== txnrd3 (thioredoxin-disulfide reductase (NADPH)), Danio rerio ==

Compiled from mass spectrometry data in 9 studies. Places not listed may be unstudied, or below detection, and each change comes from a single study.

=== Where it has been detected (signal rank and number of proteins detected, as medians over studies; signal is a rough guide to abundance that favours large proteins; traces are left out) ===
• gastrointestinal tract | no. 20 of 1700 (1 study)
• sperm | no. 610 of 4700 (1 study)
• gut | no. 300 of 480 (1 study)
• larva | no. 1100 of 6000 (1 study)
• testis | no. 640 of 1100 (1 study)
• embryo | no. 820 of 1500 (1 study)
• liver | no. 1700 of 5200 (1 study)
• eye | no. 1400 of 2700 (1 study)
• PAC2 cells | no. 2300 of 6400 (1 study)